## Anti-GSG1L affinity purification from wild-type versus GSG1L knockout rat brain membranes

GSG1L is a claudin-type auxiliary subunit of AMPA-type glutamate receptors, which carry most fast excitatory transmission in the brain. GSG1L alters how the receptor desensitizes and recovers. Contrary to the usual assumption, the study found that it does so mainly through a conserved site on the agonist-binding domain distinct from the KGK site used by TARPs. Antibodies against GSG1L were used to pull down protein complexes from rat brain membranes. Brains from rats lacking GSG1L served as the control, so proteins captured equally from both reflect antibody or bead background rather than true GSG1L partners.

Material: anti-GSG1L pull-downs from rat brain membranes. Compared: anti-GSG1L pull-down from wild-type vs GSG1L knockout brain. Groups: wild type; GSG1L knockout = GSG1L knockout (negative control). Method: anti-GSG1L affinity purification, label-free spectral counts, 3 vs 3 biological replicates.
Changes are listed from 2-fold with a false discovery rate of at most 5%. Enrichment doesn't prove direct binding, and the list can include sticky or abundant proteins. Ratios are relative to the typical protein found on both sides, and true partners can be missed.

Of 1973 proteins tested, 1 was enriched.

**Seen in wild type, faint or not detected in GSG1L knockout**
Germ cell-specific gene 1-like protein (Gsg1l): 3/3 replicates.

GSG1L itself was detected in wild-type pull-downs and not detected in knockout ones, which confirms that the antibody captured its intended target. A partner's absence from this comparison does not mean it fails to associate with GSG1L.